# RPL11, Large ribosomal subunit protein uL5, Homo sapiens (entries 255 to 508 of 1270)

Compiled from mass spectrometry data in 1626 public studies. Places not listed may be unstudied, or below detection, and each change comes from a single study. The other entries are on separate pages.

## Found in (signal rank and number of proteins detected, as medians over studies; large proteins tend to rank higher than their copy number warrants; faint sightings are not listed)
  iPSC-derived cardiomyocytes  rank 300 of 6000 (7 studies, 140 to 840)
  hepatic stellate cells  rank 310 of 6400 (1 study)
  LNCaP cells  rank 270 of 5000 (8 studies, middle half 230 to 390)
  MDA-MB-231-LM2 cells  rank 290 of 5600 (1 study)
  triple-negative breast cancer cells  rank 190 of 2300 (1 study)
  HMEC-1 cells  rank 230 of 3300 (1 study)
  N/TERT keratinocytes  rank 270 of 4700 (1 study)
  HGEK-16 gingival keratinocytes (Homo sapiens with Aggregatibacter aphrophilus)  rank 230 of 3300 (1 study)
  kidney organoids  rank 250 of 3800 (2 studies)
  3D intestinal model (Homo sapiens with Entamoeba histolytica)  rank 140 of 1200 (1 study)
  MOLT-16 cells  rank 230 of 3400 (1 study)
  low-grade serous ovarian cancer cells  rank 230 of 3400 (1 study)
  bone marrow-derived mesenchymal stromal cells  rank 100 of 650 (1 study)
  LGG275 astrocytoma cells  rank 290 of 5300 (1 study)
  HGEK-16 gingival keratinocytes  rank 220 of 3100 (1 study)
  MDA-MB-436 cells  rank 160 of 1600 (1 study)
  jejunal enteroids  rank 330 of 6700 (1 study)
  SK-BR-3 cells  rank 300 of 5600 (3 studies, 220 to 300)
  skin tumor  rank 240 of 3500 (2 studies, 230 to 240)
  RPMI-8226 cells  rank 280 of 4900 (3 studies, 130 to 530)
  SQ20B cells  rank 230 of 3200 (1 study)
  LS180 cells  rank 420 of 11000 (1 study)
  monocytes (Homo sapiens with Zika virus)  rank 220 of 2800 (1 study)
  colorectal cancer organoids  rank 280 of 4600 (4 studies, 90 to 710)
  RPE1 cells  rank 220 of 3000 (6 studies, 92 to 400)
  COR-L24 cells  rank 380 of 8500 (1 study)
  LM2 cells  rank 350 of 7400 (1 study)
  HUVEC-CS cells  rank 320 of 5900 (1 study)
  HFF-1 cells  rank 280 of 4700 (4 studies, 57 to 500)
  testicular peritubular cells  rank 210 of 2600 (2 studies, 160 to 250)
  intermediate monocytes  rank 260 of 4100 (1 study)
  bone marrow reticulocytes  rank 170 of 1700 (1 study)
  T47D cells  rank 270 of 4300 (8 studies, middle half 120 to 310)
  T-ALL cells  rank 290 of 4800 (2 studies, 270 to 310)
  1321N1 cells  rank 430 of 11000 (1 study)
  HEK293T cells (Homo sapiens with Human immunodeficiency virus 1)  rank 120 of 800 (1 study)
  pancreas  rank 250 of 3600 (6 studies, 120 to 590)
  cardiac endothelial cells  rank 380 of 8400 (1 study)
  SK-OV-3 cells  rank 250 of 3400 (6 studies, 160 to 1100)
  iPSC-derived macrophages  rank 280 of 4500 (4 studies, 180 to 900)
  skin fibroblasts  rank 260 of 3900 (10 studies, middle half 200 to 400)
  coronary artery endothelial cells  rank 260 of 3900 (4 studies, 220 to 1300)
  Ewing sarcoma cells  rank 360 of 7300 (1 study)
  ovarian tumor  rank 360 of 7300 (3 studies, 320 to 440)
  SET-2 cells  rank 330 of 5900 (1 study)
  293T cells (Homo sapiens with Severe acute respiratory syndrome coronavirus 2)  rank 370 of 7600 (1 study)
  SK-MEL-28 cells  rank 360 of 7000 (2 studies, 160 to 560)
  Caki-1 cells  rank 200 of 2200 (3 studies, 160 to 300)
  SU-DIPGXIII cells  rank 220 of 2600 (1 study)
  cardiac organoids  rank 310 of 5200 (2 studies, 280 to 350)
  SKOV3-IP1 cells  rank 340 of 6300 (1 study)
  KM12 cells  rank 320 of 5500 (2 studies, 180 to 470)
  prostate cancer organoids  rank 370 of 7100 (1 study)
  H1792 cells  rank 240 of 2900 (1 study)
  Calu-3 cells (Homo sapiens with Severe acute respiratory syndrome coronavirus 2)  rank 380 of 7400 (4 studies, 85 to 1600)
  HGEK-16 gingival keratinocytes (Homo sapiens with Aggregatibacter aphrophilus with Aggregatibacter actinomycetemcomitans)  rank 250 of 3300 (1 study)
  NT2-D1 cells  rank 300 of 4800 (1 study)
  myoblasts (Homo sapiens with Zika virus)  rank 250 of 3300 (1 study)
  U-87 MG cells  rank 320 of 5200 (4 studies, 230 to 550)
  amniotic fluid cells  rank 230 of 2700 (1 study)
  fibroblasts (Homo sapiens with human cytomegalovirus)  rank 360 of 6600 (1 study)
  OVSAHO cells  rank 310 of 5000 (1 study)
  bone marrow mesenchymal stromal cells  rank 310 of 4800 (2 studies, 250 to 360)
  astrocytes  rank 280 of 4000 (3 studies, 260 to 390)
  CD34+ hematopoietic stem/progenitor cells  rank 370 of 7000 (1 study)
  aortic endothelial cells  rank 350 of 6100 (2 studies, 320 to 370)
  THP-1 cells  rank 300 of 4400 (19 studies, middle half 220 to 360)
  HBEC3-KT cells  rank 300 of 4600 (1 study)
  distal colon  rank 180 of 1600 (1 study)
  H4 neuroglioma cells  rank 260 of 3500 (1 study)
  293T cells  rank 330 of 5400 (2 studies, 220 to 440)
  451Lu cells  rank 280 of 4000 (1 study)
  HFF-1 cells (Homo sapiens with Human betaherpesvirus 5)  rank 320 of 5100 (1 study)
  HGEK-16 gingival keratinocytes (Homo sapiens with Aggregatibacter actinomycetemcomitans)  rank 260 of 3300 (1 study)
  OMM2.3 cells  rank 260 of 3300 (1 study)
  naive T cells  rank 330 of 5400 (1 study)
  U251 cells  rank 330 of 5400 (3 studies, 100 to 360)
  Calu-3 cells  rank 390 of 7400 (2 studies, 190 to 600)
  induced neurons  rank 360 of 6400 (5 studies, 240 to 1200)
  DKFZ-BT66 cells  rank 340 of 5700 (1 study)
  diffuse intrinsic pontine glioma cells  rank 230 of 2600 (1 study)
  thoracic aorta  rank 380 of 6800 (1 study)
  naive B cells  rank 260 of 3300 (2 studies, 240 to 290)
  OKF6/TERT1 cells  rank 300 of 4100 (1 study)
  meibomian gland carcinoma cells  rank 280 of 3800 (1 study)
  NCH82 cells  rank 240 of 2600 (1 study)
  umbilical vein endothelial cells  rank 300 of 4100 (6 studies, 130 to 340)
  SeAx cells  rank 270 of 3500 (1 study)
  Huh7 cells (Homo sapiens with Zika virus)  rank 200 of 1800 (1 study)
  SK-N-SH cells (Homo sapiens with West Nile virus)  rank 260 of 3200 (1 study)
  HPB-ALL cells  rank 270 of 3200 (1 study)
  liver spheroids  rank 280 of 3700 (2 studies, 150 to 420)
  neural progenitor cells  rank 290 of 4000 (6 studies, 34 to 890)
  MDA-MB-231 cells  rank 300 of 4200 (39 studies, middle half 200 to 520)
  DLD-1 cells  rank 290 of 3800 (9 studies, middle half 170 to 300)
  MKN cells  rank 220 of 2200 (1 study)
  NCI-H838 cells  rank 260 of 3100 (1 study)
  intestinal organoid monolayers (Homo sapiens with microbial community)  rank 380 of 6300 (1 study)
  mesenchymal stem cells  rank 330 of 4800 (4 studies, 69 to 730)
  SK-N-SH cells (Homo sapiens with Japanese encephalitis virus)  rank 270 of 3200 (1 study)
  melanoma tumor  rank 250 of 2700 (1 study)
  peripheral blood leukemia cells  rank 360 of 5600 (3 studies, 320 to 390)
  OV81.2 cells  rank 410 of 7200 (1 study)
  placenta barrier model  rank 400 of 7000 (1 study)
  Huh7 cells (Homo sapiens with Dengue virus)  rank 200 of 1800 (1 study)
  low-grade serous ovarian carcinoma cell lines  rank 360 of 5500 (1 study)
  intracellular in epithelial cells (Pseudomonas aeruginosa with Homo sapiens)  rank 310 of 4200 (1 study)
  mature monocyte-derived dendritic cells  rank 300 of 3800 (1 study)
  HFE145 cells  rank 240 of 2400 (1 study)
  PNT1A cells  rank 350 of 5300 (1 study)
  dentate gyrus  rank 340 of 4900 (1 study)
  2102Ep cells  rank 280 of 3200 (1 study)
  proximal colon  rank 190 of 1600 (1 study)
  HCT-15 cells  rank 380 of 5900 (2 studies, 78 to 680)
  RMG-1 cells  rank 250 of 2500 (1 study)
  endometrium  rank 310 of 4000 (1 study)
  medulloblastoma tumor  rank 450 of 8300 (1 study)
  vertebra  rank 380 of 5700 (1 study)
  MCF7 cells  rank 320 of 4100 (38 studies, middle half 190 to 420)
  ECRF24 cells  rank 290 of 3300 (1 study)
  HCC1937 cells  rank 320 of 4100 (1 study)
  ACHN cells  rank 290 of 3400 (1 study)
  C1R cells  rank 240 of 2200 (1 study)
  bone marrow mesenchymal stem cells  rank 320 of 4000 (3 studies, 98 to 460)
  myoblasts  rank 260 of 2700 (2 studies, 250 to 270)
  NUGC-4 cells  rank 240 of 2300 (1 study)
  neurons  rank 380 of 5800 (1 study)
  CCRF-CEM cells  rank 310 of 3600 (1 study)
  embryo  rank 180 of 1200 (1 study)
  WPMY-1 cells  rank 280 of 3100 (1 study)
  lung tumor  rank 350 of 4700 (5 studies, 120 to 1900)
  CD34+ bone marrow cells  rank 330 of 4100 (1 study)
  SK-N-SH cells  rank 290 of 3300 (1 study)
  SK-N-BE(2) cells (Homo sapiens with Human alphaherpesvirus 3)  rank 380 of 5600 (1 study)
  CD8+ T cell clones  rank 270 of 2800 (1 study)
  H1975 cells  rank 280 of 3000 (1 study)
  GP2d cells  rank 400 of 6200 (1 study)
  circulating osteoprogenitor cells  rank 270 of 2900 (1 study)
  CaOV3 cells  rank 360 of 5000 (1 study)
  HL-60 cells  rank 350 of 4600 (6 studies, 120 to 640)
  ARPE-19 cells  rank 420 of 6600 (2 studies, 190 to 650)
  monocyte-derived mature dendritic cells (Homo sapiens with Human alphaherpesvirus 1)  rank 320 of 3900 (1 study)
  bone marrow plasma cells  rank 360 of 4900 (2 studies, 160 to 560)
  double-positive cells  rank 390 of 5800 (1 study)
  SNU-423 cells  rank 420 of 6600 (1 study)
  HaCaT cells  rank 250 of 2300 (10 studies, middle half 230 to 310)
  HepAD38 cells  rank 350 of 4400 (1 study)
  differentiated neurons  rank 300 of 3200 (1 study)
  SW48 cells  rank 300 of 3400 (1 study)
  gingiva  rank 200 of 1400 (1 study)
  NCI-H1650 cells  rank 300 of 3300 (1 study)
  giant cell tumor of bone cells  rank 440 of 7000 (1 study)
  H4 cells  rank 380 of 5100 (1 study)
  ventricular zone  rank 270 of 2600 (1 study)
  cerebral organoids  rank 390 of 5400 (9 studies, middle half 250 to 550)
  transplanted colon organoids  rank 360 of 4700 (1 study)
  colorectal adenoma  rank 380 of 5200 (2 studies, 220 to 550)
  ascending colon  rank 250 of 2300 (1 study)
  LX-2 cells  rank 460 of 7300 (2 studies, 290 to 620)
  RH36 cells  rank 350 of 4300 (1 study)
  nasal epithelium ALI culture (Homo sapiens with Severe acute respiratory syndrome coronavirus 2)  rank 350 of 4300 (1 study)
  pancreatic cancer cells  rank 430 of 6300 (3 studies, 62 to 710)
  induced hepatocytes  rank 410 of 5900 (1 study)
  anterior lens capsule  rank 400 of 5500 (1 study)
  Caco-2 cells  rank 360 of 4500 (7 studies, 60 to 670)
  KURAMOCHI cells  rank 380 of 5100 (1 study)
  A431/CCKBR cells  rank 320 of 3500 (1 study)
  cancer-associated fibroblasts  rank 440 of 6700 (2 studies, 260 to 620)
  lung  rank 340 of 3900 (8 studies, middle half 230 to 490)
  HPDE cells  rank 270 of 2500 (1 study)
  H1944 cells  rank 280 of 2700 (1 study)
  LN-229 cells  rank 290 of 2900 (1 study)
  92-1 cells  rank 300 of 2900 (1 study)
  enteroids  rank 430 of 6300 (1 study)
  pancreatic ductal adenocarcinoma cells  rank 210 of 1400 (1 study)
  bile duct  rank 290 of 2800 (2 studies, 280 to 300)
  lentoid bodies  rank 510 of 8700 (1 study)
  epithelial cells  rank 290 of 2900 (1 study)
  mature monocyte-derived dendritic cells (Homo sapiens with human herpesvirus 2)  rank 340 of 3800 (1 study)
  iPSC-derived microglia  rank 380 of 4800 (4 studies, 270 to 990)
  honeycomb cyst airway  rank 330 of 3500 (1 study)
  SUIT-2 cells  rank 270 of 2300 (2 studies, 230 to 310)
  cardiac fibroblasts  rank 320 of 3200 (2 studies, 220 to 410)
  MDA-MB-468 cells  rank 420 of 5600 (5 studies, 260 to 860)
  peripheral blood AML blasts  rank 420 of 5500 (1 study)
  HPAF-II cells  rank 350 of 3800 (2 studies, 310 to 390)
  cortical plate  rank 290 of 2600 (1 study)
  RPTEC/TERT1 cells  rank 330 of 3300 (2 studies, 290 to 360)
  MKN45 cells  rank 280 of 2400 (1 study)
  pancreatic stellate cells  rank 290 of 2600 (2 studies, 210 to 370)
  astrocytes (Homo sapiens with Human immunodeficiency virus 1 with Severe acute respiratory syndrome coronavirus 2)  rank 420 of 5600 (1 study)
  olfactory mucosa  rank 330 of 3300 (1 study)
  H1688 cells  rank 270 of 2200 (1 study)
  hepatic progenitor cells  rank 330 of 3400 (1 study)
  NB4 cells  rank 400 of 4900 (2 studies, 220 to 580)
  CD8+ T cells  rank 280 of 2400 (4 studies, 140 to 390)
  astrocytes (Homo sapiens with Severe acute respiratory syndrome coronavirus 2)  rank 430 of 5600 (1 study)
  Hep3B2.1-7 cells  rank 470 of 6600 (1 study)
  monocyte-derived mature dendritic cells  rank 360 of 3900 (1 study)
  HSMM-C3 cells  rank 370 of 4100 (1 study)
  P12-ICHIKAWA cells  rank 330 of 3300 (1 study)
  nasal epithelium ALI culture  rank 380 of 4300 (1 study)
  SCaBER cells  rank 430 of 5400 (1 study)
  ovarian carcinoma  rank 390 of 4400 (1 study)
  PL45 cells  rank 290 of 2500 (1 study)
  Hs 766T cells  rank 290 of 2400 (2 studies, 280 to 300)
  BT-20 cells  rank 460 of 6000 (2 studies, 270 to 650)
  SNU-475 cells  rank 190 of 1000 (1 study)
  pericytes  rank 480 of 6500 (1 study)
  lymphoblastoid cells  rank 360 of 3600 (2 studies, 290 to 420)
  podocytes  rank 310 of 2700 (2 studies)
  IMR-90 cells  rank 520 of 7500 (1 study)
  Expi293F cells  rank 350 of 3400 (1 study)
  pancreatic duct-like organoids  rank 430 of 5200 (2 studies, 400 to 460)
  oral squamous cell carcinoma tissue  rank 250 of 1700 (1 study)
  pelvis  rank 450 of 5400 (1 study)
  osteosarcoma cells  rank 510 of 7100 (1 study)
  WM-266-4 cells  rank 300 of 2500 (1 study)
  colon goblet cells  rank 510 of 6800 (1 study)
  granulosa cells  rank 390 of 4000 (4 studies, 160 to 720)
  coronary artery smooth muscle cells  rank 370 of 3600 (2 studies, 340 to 400)
  anus  rank 310 of 2600 (1 study)
  dermal lymphatic endothelial cells  rank 420 of 4600 (1 study)
  PEER cells  rank 360 of 3400 (1 study)
  Huh7 cells (Homo sapiens with Severe acute respiratory syndrome coronavirus 2)  rank 480 of 5900 (2 studies, 400 to 570)
  osteoblasts  rank 530 of 7100 (1 study)
  MO3.13 cells  rank 280 of 2000 (3 studies, 150 to 290)
  A549 cells (Homo sapiens with Severe acute respiratory syndrome coronavirus 2)  rank 400 of 4100 (4 studies, 160 to 760)
  bronchial epithelial cells (Homo sapiens with Severe acute respiratory syndrome-related coronavirus)  rank 470 of 5400 (1 study)
  epidermis  rank 240 of 1400 (4 studies, 230 to 470)
  iPSC-derived cardioids  rank 430 of 4600 (1 study)
  Huh7 cells (Homo sapiens with Poliovirus)  rank 270 of 1800 (1 study)
  Huh1 cells  rank 490 of 5900 (2 studies, 140 to 840)
  bone marrow stromal stem cells  rank 390 of 3700 (1 study)
  colon  rank 340 of 2700 (11 studies, middle half 200 to 570)
  A549 cells (Homo sapiens with Influenza B virus)  rank 470 of 5300 (1 study)
  medial ganglionic eminence  rank 180 of 760 (1 study)
  U2OS cells  rank 450 of 4800 (20 studies, middle half 240 to 590)
  breast cell lines  rank 320 of 2300 (1 study)
  LOUCY cells  rank 400 of 3600 (1 study)
  RERF-LC-KJ cells  rank 370 of 3300 (1 study)
  colon organoids  rank 380 of 3300 (3 studies, 310 to 410)
  HLE-B3 cells  rank 450 of 4600 (1 study)
  patient-derived glioblastoma cells  rank 420 of 4100 (1 study)
  monocyte-derived macrophages  rank 440 of 4300 (9 studies, middle half 370 to 540)
  HFFF-TERT fibroblasts (Homo sapiens with human cytomegalovirus)  rank 510 of 5800 (1 study)
  peripheral blood leukocytes  rank 430 of 4100 (1 study)
  brainstem organoids  rank 370 of 3000 (1 study)
  HK-2 cells (Homo sapiens with Severe acute respiratory syndrome coronavirus 2)  rank 440 of 4300 (1 study)
  BT-474 cells  rank 520 of 5800 (4 studies, 240 to 980)
  NB1 cells  rank 620 of 8300 (2 studies, 330 to 910)
  WI-38 cells  rank 340 of 2500 (1 study)
  pleura  rank 510 of 5500 (1 study)
  THP-1 macrophages  rank 430 of 4000 (10 studies, middle half 310 to 620)